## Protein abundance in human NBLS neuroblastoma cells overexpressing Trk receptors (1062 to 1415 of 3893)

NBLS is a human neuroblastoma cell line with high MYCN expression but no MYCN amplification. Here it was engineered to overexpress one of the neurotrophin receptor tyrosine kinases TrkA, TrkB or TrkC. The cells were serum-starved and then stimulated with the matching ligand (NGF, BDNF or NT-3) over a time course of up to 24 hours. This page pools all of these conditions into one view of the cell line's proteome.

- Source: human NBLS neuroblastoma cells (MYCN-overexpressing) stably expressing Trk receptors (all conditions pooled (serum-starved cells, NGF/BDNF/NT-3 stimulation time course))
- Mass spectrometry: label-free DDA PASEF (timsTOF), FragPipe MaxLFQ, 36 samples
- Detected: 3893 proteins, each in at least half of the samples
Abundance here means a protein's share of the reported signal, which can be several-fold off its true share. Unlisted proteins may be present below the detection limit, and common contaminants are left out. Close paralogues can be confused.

| rank | gene | amount (%) | seen in |
| --- | --- | --- | --- |
| 1062 | DYNC1LI2 | 0.019 | 36/36 |
| 1063 | ZFR | 0.019 | 36/36 |
| 1064 | SRP68 | 0.019 | 36/36 |
| 1065 | GTF3C5 | 0.019 | 36/36 |
| 1066 | SKIC8 | 0.019 | 36/36 |
| 1067 | VPS25 | 0.019 | 36/36 |
| 1068 | PCID2 | 0.019 | 36/36 |
| 1069 | UBE2C | 0.019 | 35/36 |
| 1070 | UBE4B | 0.019 | 36/36 |
| 1071 | CALD1 | 0.019 | 36/36 |
| 1072 | SLC25A1 | 0.019 | 36/36 |
| 1073 | PHYHIPL | 0.019 | 36/36 |
| 1074 | CTSD | 0.019 | 35/36 |
| 1075 | NUP153 | 0.019 | 36/36 |
| 1076 | AATF | 0.019 | 36/36 |
| 1077 | NAPA | 0.019 | 36/36 |
| 1078 | SPTBN2 | 0.019 | 36/36 |
| 1079 | CCDC47 | 0.019 | 36/36 |
| 1080 | SYT2 | 0.019 | 36/36 |
| 1081 | GOT1 | 0.019 | 36/36 |
| 1082 | CARHSP1 | 0.019 | 36/36 |
| 1083 | LBR | 0.019 | 36/36 |
| 1084 | ZNF512 | 0.019 | 36/36 |
| 1085 | CRNKL1 | 0.019 | 36/36 |
| 1086 | MRPL40 | 0.019 | 36/36 |
| 1087 | ZC3H18 | 0.019 | 36/36 |
| 1088 | TIA1 | 0.019 | 36/36 |
| 1089 | NUP43 | 0.019 | 36/36 |
| 1090 | RAB8A | 0.019 | 36/36 |
| 1091 | RBM10 | 0.019 | 36/36 |
| 1092 | RUFY1 | 0.019 | 33/36 |
| 1093 | USP7 | 0.019 | 36/36 |
| 1094 | CDC42 | 0.019 | 36/36 |
| 1095 | GADD45GIP1 | 0.019 | 36/36 |
| 1096 | TBCD | 0.019 | 36/36 |
| 1097 | NHERF2 | 0.019 | 22/36 |
| 1098 | NDUFV1 | 0.019 | 36/36 |
| 1099 | SLC16A1 | 0.019 | 36/36 |
| 1100 | RPS23 | 0.019 | 36/36 |
| 1101 | HSPBP1 | 0.019 | 36/36 |
| 1102 | SNX6 | 0.019 | 36/36 |
| 1103 | CSRP2 | 0.019 | 36/36 |
| 1104 | LMAN2 | 0.019 | 36/36 |
| 1105 | HDGFL3 | 0.019 | 36/36 |
| 1106 | SCARB2 | 0.019 | 36/36 |
| 1107 | GLYR1 | 0.019 | 36/36 |
| 1108 | ZNF546 | 0.019 | 33/36 |
| 1109 | CNBP | 0.019 | 36/36 |
| 1110 | CSDE1 | 0.019 | 36/36 |
| 1111 | CHCHD6 | 0.019 | 36/36 |
| 1112 | GOT2 | 0.019 | 36/36 |
| 1113 | SON | 0.019 | 36/36 |
| 1114 | SCML2 | 0.019 | 36/36 |
| 1115 | IQGAP1 | 0.019 | 36/36 |
| 1116 | PSMB6 | 0.019 | 36/36 |
| 1117 | SACM1L | 0.019 | 36/36 |
| 1118 | MRPS34 | 0.019 | 36/36 |
| 1119 | STK10 | 0.019 | 36/36 |
| 1120 | NCLN | 0.019 | 36/36 |
| 1121 | SART1 | 0.019 | 36/36 |
| 1122 | H3C15 | 0.019 | 36/36 |
| 1123 | PREP | 0.019 | 36/36 |
| 1124 | THOP1 | 0.019 | 36/36 |
| 1125 | SLC25A4 | 0.019 | 36/36 |
| 1126 | HMOX2 | 0.019 | 36/36 |
| 1127 | ANKRD17 | 0.019 | 36/36 |
| 1128 | ARFIP1 | 0.019 | 36/36 |
| 1129 | EXOSC5 | 0.019 | 36/36 |
| 1130 | CAPZB | 0.019 | 36/36 |
| 1131 | TH | 0.019 | 36/36 |
| 1132 | NANS | 0.019 | 36/36 |
| 1133 | SLC39A7 | 0.019 | 36/36 |
| 1134 | TMED10 | 0.019 | 36/36 |
| 1135 | SPCS2 | 0.019 | 36/36 |
| 1136 | GRPEL1 | 0.019 | 36/36 |
| 1137 | TUBB6 | 0.019 | 36/36 |
| 1138 | PDCD4 | 0.019 | 36/36 |
| 1139 | CTNNBL1 | 0.019 | 36/36 |
| 1140 | DCAKD | 0.019 | 36/36 |
| 1141 | KPNA6 | 0.019 | 36/36 |
| 1142 | DNPH1 | 0.019 | 36/36 |
| 1143 | UMPS | 0.019 | 36/36 |
| 1144 | NSUN2 | 0.019 | 36/36 |
| 1145 | OXCT1 | 0.019 | 36/36 |
| 1146 | RRP9 | 0.019 | 36/36 |
| 1147 | VRK1 | 0.019 | 36/36 |
| 1148 | PPP2CA | 0.019 | 36/36 |
| 1149 | RAD50 | 0.019 | 36/36 |
| 1150 | LTA4H | 0.019 | 36/36 |
| 1151 | RO60 | 0.019 | 36/36 |
| 1152 | PAFAH1B2 | 0.019 | 36/36 |
| 1153 | CNTFR | 0.019 | 36/36 |
| 1154 | GTF2F1 | 0.019 | 36/36 |
| 1155 | PYCR1 | 0.019 | 36/36 |
| 1156 | WDR3 | 0.018 | 36/36 |
| 1157 | RSF1 | 0.018 | 36/36 |
| 1158 | GLO1 | 0.018 | 36/36 |
| 1159 | NDUFA7 | 0.018 | 36/36 |
| 1160 | EPB41L3 | 0.018 | 36/36 |
| 1161 | ARHGEF7 | 0.018 | 36/36 |
| 1162 | CTNNB1 | 0.018 | 36/36 |
| 1163 | CYB5A | 0.018 | 36/36 |
| 1164 | NDUFS6 | 0.018 | 36/36 |
| 1165 | MCM3 | 0.018 | 36/36 |
| 1166 | SRPRB | 0.018 | 36/36 |
| 1167 | RPL36A | 0.018 | 36/36 |
| 1168 | GLG1 | 0.018 | 36/36 |
| 1169 | CTPS1 | 0.018 | 36/36 |
| 1170 | MBOAT7 | 0.018 | 36/36 |
| 1171 | BCCIP | 0.018 | 36/36 |
| 1172 | ATP6V1A | 0.018 | 36/36 |
| 1173 | RCN2 | 0.018 | 36/36 |
| 1174 | MAGEB1 | 0.018 | 36/36 |
| 1175 | NOP16 | 0.018 | 36/36 |
| 1176 | DOCK7 | 0.018 | 36/36 |
| 1177 | SEC31A | 0.018 | 36/36 |
| 1178 | FSD1 | 0.018 | 36/36 |
| 1179 | CZIB | 0.018 | 36/36 |
| 1180 | HADH | 0.018 | 36/36 |
| 1181 | SEPTIN9 | 0.018 | 36/36 |
| 1182 | CIAPIN1 | 0.018 | 36/36 |
| 1183 | NUF2 | 0.018 | 36/36 |
| 1184 | SUPT4H1 | 0.018 | 35/36 |
| 1185 | SEC24B | 0.018 | 36/36 |
| 1186 | SSRP1 | 0.018 | 36/36 |
| 1187 | CMTR1 | 0.018 | 30/36 |
| 1188 | HNRNPUL2 | 0.018 | 36/36 |
| 1189 | CTNNA1 | 0.018 | 36/36 |
| 1190 | ABI2 | 0.018 | 36/36 |
| 1191 | NUP210 | 0.018 | 36/36 |
| 1192 | DIS3L2 | 0.018 | 36/36 |
| 1193 | CBX8 | 0.018 | 36/36 |
| 1194 | ARPC5 | 0.018 | 36/36 |
| 1195 | BLMH | 0.018 | 36/36 |
| 1196 | CFL2 | 0.018 | 36/36 |
| 1197 | CKAP5 | 0.018 | 36/36 |
| 1198 | TTC1 | 0.018 | 36/36 |
| 1199 | NUBP1 | 0.018 | 35/36 |
| 1200 | EIF3K | 0.018 | 36/36 |
| 1201 | ARPC3 | 0.018 | 35/36 |
| 1202 | ZNF22 | 0.018 | 36/36 |
| 1203 | PDCD6 | 0.018 | 36/36 |
| 1204 | TTLL12 | 0.018 | 36/36 |
| 1205 | SUPT5H | 0.018 | 36/36 |
| 1206 | OLA1 | 0.018 | 36/36 |
| 1207 | GLRX | 0.018 | 36/36 |
| 1208 | RAE1 | 0.018 | 36/36 |
| 1209 | SCAF1 | 0.018 | 36/36 |
| 1210 | PES1 | 0.018 | 36/36 |
| 1211 | MSH2 | 0.018 | 36/36 |
| 1212 | RPL14 | 0.018 | 36/36 |
| 1213 | NUP37 | 0.018 | 36/36 |
| 1214 | HIBCH | 0.018 | 36/36 |
| 1215 | LARP1 | 0.018 | 36/36 |
| 1216 | ZC3H15 | 0.018 | 36/36 |
| 1217 | NIPBL | 0.018 | 36/36 |
| 1218 | DYNC1I1 | 0.018 | 36/36 |
| 1219 | MSI2 | 0.018 | 36/36 |
| 1220 | PDS5B | 0.018 | 36/36 |
| 1221 | ENY2 | 0.018 | 36/36 |
| 1222 | ARHGAP1 | 0.018 | 36/36 |
| 1223 | PGAM5 | 0.018 | 36/36 |
| 1224 | PSMB2 | 0.018 | 36/36 |
| 1225 | TMX1 | 0.018 | 36/36 |
| 1226 | SMC4 | 0.018 | 36/36 |
| 1227 | RFC4 | 0.018 | 36/36 |
| 1228 | SRSF11 | 0.018 | 36/36 |
| 1229 | MCTS1 | 0.018 | 36/36 |
| 1230 | RAP1GDS1 | 0.018 | 36/36 |
| 1231 | TOR1AIP1 | 0.018 | 36/36 |
| 1232 | PFN2 | 0.018 | 36/36 |
| 1233 | PRRC2C | 0.018 | 36/36 |
| 1234 | BCKDHA | 0.018 | 36/36 |
| 1235 | IK | 0.018 | 36/36 |
| 1236 | GTF2F2 | 0.018 | 36/36 |
| 1237 | TPM2 | 0.018 | 36/36 |
| 1238 | PCM1 | 0.018 | 36/36 |
| 1239 | VPS35 | 0.018 | 36/36 |
| 1240 | TRIR | 0.018 | 36/36 |
| 1241 | PSMA4 | 0.018 | 36/36 |
| 1242 | DPYSL4 | 0.018 | 36/36 |
| 1243 | PUF60 | 0.017 | 36/36 |
| 1244 | LASP1 | 0.017 | 36/36 |
| 1245 | SCFD1 | 0.017 | 36/36 |
| 1246 | ACTR2 | 0.017 | 36/36 |
| 1247 | AMPD2 | 0.017 | 36/36 |
| 1248 | MPHOSPH10 | 0.017 | 36/36 |
| 1249 | PRPF31 | 0.017 | 36/36 |
| 1250 | HARS1 | 0.017 | 36/36 |
| 1251 | PQBP1 | 0.017 | 36/36 |
| 1252 | UBE3A | 0.017 | 36/36 |
| 1253 | EIF3B | 0.017 | 36/36 |
| 1254 | MRPL37 | 0.017 | 36/36 |
| 1255 | HMGN4 | 0.017 | 36/36 |
| 1256 | ADD1 | 0.017 | 36/36 |
| 1257 | TXNRD1 | 0.017 | 36/36 |
| 1258 | UBE2L3 | 0.017 | 36/36 |
| 1259 | NUP205 | 0.017 | 36/36 |
| 1260 | LMAN1 | 0.017 | 36/36 |
| 1261 | PRPF3 | 0.017 | 36/36 |
| 1262 | SMCHD1 | 0.017 | 36/36 |
| 1263 | RABGAP1 | 0.017 | 36/36 |
| 1264 | NDUFB5 | 0.017 | 36/36 |
| 1265 | MRPS35 | 0.017 | 36/36 |
| 1266 | ZNF326 | 0.017 | 36/36 |
| 1267 | NUP98 | 0.017 | 36/36 |
| 1268 | RANBP3 | 0.017 | 36/36 |
| 1269 | DDX47 | 0.017 | 36/36 |
| 1270 | EIF3C | 0.017 | 36/36 |
| 1271 | RAB6B | 0.017 | 36/36 |
| 1272 | WBP11 | 0.017 | 36/36 |
| 1273 | CHCHD3 | 0.017 | 36/36 |
| 1274 | PHOX2B | 0.017 | 36/36 |
| 1275 | ARID1A | 0.017 | 36/36 |
| 1276 | CAPN2 | 0.017 | 36/36 |
| 1277 | TIMM50 | 0.017 | 36/36 |
| 1278 | AP2B1 | 0.017 | 36/36 |
| 1279 | MT2A | 0.017 | 36/36 |
| 1280 | UBTF | 0.017 | 36/36 |
| 1281 | CRKL | 0.017 | 36/36 |
| 1282 | PGM1 | 0.017 | 36/36 |
| 1283 | EIF2S2 | 0.017 | 36/36 |
| 1284 | CIRBP | 0.017 | 36/36 |
| 1285 | CERS2 | 0.017 | 36/36 |
| 1286 | PSME2 | 0.017 | 36/36 |
| 1287 | ARL8B | 0.017 | 36/36 |
| 1288 | DEK | 0.017 | 36/36 |
| 1289 | MRPS7 | 0.017 | 36/36 |
| 1290 | STXBP1 | 0.017 | 36/36 |
| 1291 | ADH5 | 0.017 | 36/36 |
| 1292 | NSD2 | 0.017 | 35/36 |
| 1293 | CORO1C | 0.017 | 36/36 |
| 1294 | DDAH1 | 0.017 | 36/36 |
| 1295 | TXN2 | 0.017 | 36/36 |
| 1296 | ATP5F1C | 0.017 | 36/36 |
| 1297 | VBP1 | 0.017 | 36/36 |
| 1298 | RPLP1 | 0.017 | 36/36 |
| 1299 | SUCLG2 | 0.017 | 36/36 |
| 1300 | SCP2 | 0.017 | 36/36 |
| 1301 | CPT1A | 0.017 | 36/36 |
| 1302 | CSTF3 | 0.017 | 36/36 |
| 1303 | NHP2 | 0.017 | 36/36 |
| 1304 | MRPS31 | 0.017 | 36/36 |
| 1305 | BRD3 | 0.017 | 36/36 |
| 1306 | CCDC124 | 0.017 | 36/36 |
| 1307 | GMPR2 | 0.017 | 36/36 |
| 1308 | BAG6 | 0.017 | 36/36 |
| 1309 | TOR1AIP2 | 0.017 | 36/36 |
| 1310 | GOLGB1 | 0.017 | 36/36 |
| 1311 | EYA3 | 0.017 | 36/36 |
| 1312 | CYB5B | 0.017 | 36/36 |
| 1313 | COX7C | 0.017 | 36/36 |
| 1314 | CNOT1 | 0.017 | 36/36 |
| 1315 | PYCR2 | 0.017 | 36/36 |
| 1316 | FHL1 | 0.017 | 36/36 |
| 1317 | SNRPB2 | 0.017 | 36/36 |
| 1318 | TXNDC12 | 0.017 | 36/36 |
| 1319 | GAA | 0.017 | 36/36 |
| 1320 | NFKB1 | 0.017 | 28/36 |
| 1321 | UBA6 | 0.017 | 36/36 |
| 1322 | TBL3 | 0.017 | 36/36 |
| 1323 | GSTM3 | 0.017 | 35/36 |
| 1324 | EIF5B | 0.017 | 36/36 |
| 1325 | UQCRQ | 0.017 | 36/36 |
| 1326 | ATP1B1 | 0.017 | 36/36 |
| 1327 | AK1 | 0.017 | 36/36 |
| 1328 | PBRM1 | 0.017 | 36/36 |
| 1329 | COMT | 0.017 | 36/36 |
| 1330 | LIG3 | 0.017 | 36/36 |
| 1331 | TAGLN3 | 0.017 | 36/36 |
| 1332 | FLOT2 | 0.017 | 36/36 |
| 1333 | PLAA | 0.017 | 36/36 |
| 1334 | OXSR1 | 0.017 | 35/36 |
| 1335 | STK24 | 0.017 | 36/36 |
| 1336 | MPP1 | 0.017 | 33/36 |
| 1337 | TXNRD2 | 0.016 | 36/36 |
| 1338 | SNIP1 | 0.016 | 22/36 |
| 1339 | SRRM1 | 0.016 | 36/36 |
| 1340 | QRICH1 | 0.016 | 36/36 |
| 1341 | HNRNPLL | 0.016 | 36/36 |
| 1342 | NOC3L | 0.016 | 36/36 |
| 1343 | NOC2L | 0.016 | 36/36 |
| 1344 | KGD4 | 0.016 | 36/36 |
| 1345 | NDUFA10 | 0.016 | 36/36 |
| 1346 | AHNAK | 0.016 | 36/36 |
| 1347 | PRKRA | 0.016 | 36/36 |
| 1348 | SMS | 0.016 | 36/36 |
| 1349 | PUM3 | 0.016 | 36/36 |
| 1350 | NUP50 | 0.016 | 36/36 |
| 1351 | ATP2B1 | 0.016 | 36/36 |
| 1352 | EPN1 | 0.016 | 36/36 |
| 1353 | JUP | 0.016 | 36/36 |
| 1354 | UBE2V1 | 0.016 | 36/36 |
| 1355 | HUWE1 | 0.016 | 36/36 |
| 1356 | COPS3 | 0.016 | 36/36 |
| 1357 | ACP1 | 0.016 | 35/36 |
| 1358 | NT5DC1 | 0.016 | 36/36 |
| 1359 | APOO | 0.016 | 36/36 |
| 1360 | PMM2 | 0.016 | 36/36 |
| 1361 | DYNC2H1 | 0.016 | 28/36 |
| 1362 | KPNA3 | 0.016 | 36/36 |
| 1363 | IST1 | 0.016 | 36/36 |
| 1364 | TSN | 0.016 | 36/36 |
| 1365 | SCG2 | 0.016 | 36/36 |
| 1366 | APEH | 0.016 | 36/36 |
| 1367 | SCAMP3 | 0.016 | 36/36 |
| 1368 | DYNC1LI1 | 0.016 | 36/36 |
| 1369 | ACAD9 | 0.016 | 36/36 |
| 1370 | DTD1 | 0.016 | 34/36 |
| 1371 | NUCKS1 | 0.016 | 36/36 |
| 1372 | L1CAM | 0.016 | 36/36 |
| 1373 | AIMP2 | 0.016 | 36/36 |
| 1374 | UPF1 | 0.016 | 36/36 |
| 1375 | MAOA | 0.016 | 36/36 |
| 1376 | ZZEF1 | 0.016 | 33/36 |
| 1377 | TERF2IP | 0.016 | 36/36 |
| 1378 | NCBP1 | 0.016 | 36/36 |
| 1379 | NDC1 | 0.016 | 36/36 |
| 1380 | HAGH | 0.016 | 36/36 |
| 1381 | RALA | 0.016 | 36/36 |
| 1382 | CHEK1 | 0.016 | 20/36 |
| 1383 | NAA50 | 0.016 | 36/36 |
| 1384 | BZW2 | 0.016 | 36/36 |
| 1385 | STAT1 | 0.016 | 36/36 |
| 1386 | UBR4 | 0.016 | 36/36 |
| 1387 | TPP2 | 0.016 | 36/36 |
| 1388 | RRS1 | 0.016 | 36/36 |
| 1389 | CORO1B | 0.016 | 36/36 |
| 1390 | SLC1A4 | 0.016 | 33/36 |
| 1391 | COG4 | 0.016 | 36/36 |
| 1392 | NLN | 0.016 | 36/36 |
| 1393 | ATP5F1D | 0.016 | 35/36 |
| 1394 | MTCL1 | 0.016 | 36/36 |
| 1395 | ANKZF1 | 0.016 | 29/36 |
| 1396 | FKBP8 | 0.016 | 36/36 |
| 1397 | WDR5 | 0.016 | 36/36 |
| 1398 | MRPS23 | 0.016 | 36/36 |
| 1399 | COPS2 | 0.016 | 36/36 |
| 1400 | SSBP1 | 0.016 | 36/36 |
| 1401 | IQSEC1 | 0.016 | 36/36 |
| 1402 | CAPZA2 | 0.016 | 36/36 |
| 1403 | ACADVL | 0.016 | 36/36 |
| 1404 | TIMM13 | 0.016 | 36/36 |
| 1405 | MRPS16 | 0.016 | 36/36 |
| 1406 | IRGQ | 0.016 | 36/36 |
| 1407 | CNTN1 | 0.016 | 36/36 |
| 1408 | DAP3 | 0.016 | 36/36 |
| 1409 | RPRD2 | 0.016 | 36/36 |
| 1410 | TP53I11 | 0.016 | 36/36 |
| 1411 | RAB18 | 0.016 | 36/36 |
| 1412 | ZC3H14 | 0.016 | 36/36 |
| 1413 | NOL6 | 0.016 | 36/36 |
| 1414 | SARM1 | 0.016 | 36/36 |
| 1415 | ELMOD2 | 0.016 | 36/36 |